== Bos taurus RPL13 (Large ribosomal subunit protein eL13) [Q56JZ1] ==

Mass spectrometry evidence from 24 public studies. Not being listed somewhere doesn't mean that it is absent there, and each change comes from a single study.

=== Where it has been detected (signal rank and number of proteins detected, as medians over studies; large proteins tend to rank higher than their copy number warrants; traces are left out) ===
• myoblasts  no. 99 of 4800 (1 study)
• submandibular gland  no. 140 of 3100 (1 study)
• anterior pituitary  no. 230 of 3800 (1 study)
• MDBK cells  no. 240 of 3100 (1 study)
• MDBK cells (Bos taurus with Caprine alphaherpesvirus 1)  no. 260 of 3100 (1 study)
• cumulus cells  no. 230 of 2100 (1 study)
• granulosa cells  no. 350 of 4100 (1 study)
• endometrial epithelial cells  no. 270 of 1700 (1 study)
• blastocyst  no. 340 of 2200 (2 studies, 200 to 480)
• kidney  no. 800 of 5200 (1 study)
• oocytes  no. 290 of 560 (1 study)
• milk somatic cells  no. 700 of 1500 (1 study)
• 4-6 cell embryo  no. 780 of 1600 (1 study)
• rumen epithelium  no. 1100 of 3000 (1 study)
• testis  no. 1400 of 4400 (1 study)
• 8-12 cell embryo  no. 920 of 1600 (1 study)
• corpus luteum  no. 980 of 1700 (1 study)
• arcuate nucleus  no. 2000 of 4300 (1 study)

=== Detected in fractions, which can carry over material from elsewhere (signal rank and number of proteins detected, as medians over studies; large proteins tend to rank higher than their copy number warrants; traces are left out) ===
• uterine fluid, extracellular vesicles  no. 160 of 1600 (2 studies, 130 to 200)
• liver, membranes  no. 240 of 1000 (1 study)
• heart, mitochondria  no. 490 of 3500 (1 study)
• rod outer segments, membranes  no. 760 of 2900 (1 study)

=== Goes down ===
• small extracellular vesicles isolated by ultracentrifugation from foetal bovine serum | heat inactivation after EV depletion vs no heat inactivation | 4.2-fold (n=3)
• primary bovine myoblast lines derived from skeletal muscle and expanded in culture | conventional differentiation medium vs undifferentiated myoblasts in myoblast medium | 1.8-fold (n=2)

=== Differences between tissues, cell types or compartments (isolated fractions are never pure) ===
• insoluble fraction of lens cortex fiber cells from bovine lenses | outer cortex region 1 vs outer cortex region 2 | 3.2-fold higher (n=4)
• soluble fraction of lens cortex fiber cells from bovine lenses | outer cortex region 1 vs outer cortex region 2 | 6.4-fold higher (n=4)
• Bos taurus decellularized extracellular matrix | ovarian cortex vs ovarian medulla | 2.1-fold higher (n=10)